NudC domain containing 1 (NUDCD1) in Bos taurus [E1BLF7]

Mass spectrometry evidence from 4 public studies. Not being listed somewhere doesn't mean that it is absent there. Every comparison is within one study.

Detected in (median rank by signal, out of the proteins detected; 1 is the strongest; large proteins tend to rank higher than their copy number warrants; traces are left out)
  MDBK cells (Bos taurus with Caprine alphaherpesvirus 1)	no. 1300 of 3100 (1 study)
  MDBK cells	no. 1400 of 3100 (1 study)
  submandibular gland	no. 1500 of 3100 (1 study)
  granulosa cells	no. 2100 of 4100 (1 study)

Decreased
  conventional differentiation medium vs undifferentiated myoblasts in myoblast medium — primary bovine myoblast lines derived from skeletal muscle and expanded in culture — 1.7-fold (n=2)